TG 18:1_44:10

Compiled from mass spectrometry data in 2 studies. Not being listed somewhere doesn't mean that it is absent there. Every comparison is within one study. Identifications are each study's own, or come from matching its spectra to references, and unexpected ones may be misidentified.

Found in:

• liver (Mus musculus)  1 study
• liver tumor (Mus musculus)  1 study

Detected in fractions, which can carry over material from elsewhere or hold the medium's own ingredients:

• SH-SY5Y cells, endolysosomes (Homo sapiens)  1 study

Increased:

• liver of adult male C57BL/6N mice | high fat diet vs control diet, both PBS injected | 9.5x (n=4)
• hepatocellular carcinoma tumor tissue of adult male C57BL/6N mice vs liver of adult male C57BL/6N mice | tumor vs adjacent liver, high fat diet with diethylnitrosamine | 4.9x (n=4)